## Uncharacterized protein (PF3D7_1326000), Plasmodium falciparum [A0A5K1K9E9]

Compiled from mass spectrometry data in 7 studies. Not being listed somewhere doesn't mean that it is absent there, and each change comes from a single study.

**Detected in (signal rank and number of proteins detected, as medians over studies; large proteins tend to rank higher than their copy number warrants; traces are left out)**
- stage V gametocytes  #480 of 2300 (1 study)
- gametocytes  #700 of 4300 (1 study)
- cultured cells  #1500 of 3800 (2 studies, 1200 to 1700)
- cultured cells (Plasmodium falciparum with Homo sapiens)  #1300 of 2500 (1 study)
- asexual blood stage (Plasmodium falciparum with Homo sapiens)  #3100 of 5900 (1 study)

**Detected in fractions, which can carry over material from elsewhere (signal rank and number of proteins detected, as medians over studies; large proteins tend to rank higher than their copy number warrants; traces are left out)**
- gametocytes, 35-45% sucrose fraction  #45 of 1700 (1 study)
- gametocytes, 45-60% sucrose fraction  #53 of 1700 (1 study)
- gametocytes, 25-35% sucrose fraction  #170 of 1600 (1 study)

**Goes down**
- GD1 knockout vs wild type, day 5, in Plasmodium falciparum gametocytes in cultured human red blood cells: 1.8-fold (n=5)

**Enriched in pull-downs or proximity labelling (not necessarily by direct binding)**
- Pfs230-FLAG pull-down vs wild-type (untagged) pull-down, in anti-FLAG pull-downs from stage V gametocytes of Plasmodium falciparum NF54/iGP2: 2.2-fold (n=3)